== ANK2 (Uncharacterized protein), Gallus gallus ==

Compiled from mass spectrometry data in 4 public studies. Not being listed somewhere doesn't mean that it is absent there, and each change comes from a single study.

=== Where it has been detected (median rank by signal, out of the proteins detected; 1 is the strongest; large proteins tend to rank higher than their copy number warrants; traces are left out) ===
- brain	no. 820 of 6300 (1 study)
- breast muscle	no. 470 of 1300 (1 study)
- chondrogenic micromass culture	no. 3500 of 5900 (1 study)

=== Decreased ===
- chondrogenic micromass cultures from chicken embryonic limb bud chondroprogenitor cells; day 15 vs day 1 of chondrogenic culture: 1.8-fold (n=3)

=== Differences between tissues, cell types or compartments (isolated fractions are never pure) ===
- Gallus gallus embryo cells; migrasomes (collagen) vs cell body: 1.4-fold higher (n=3)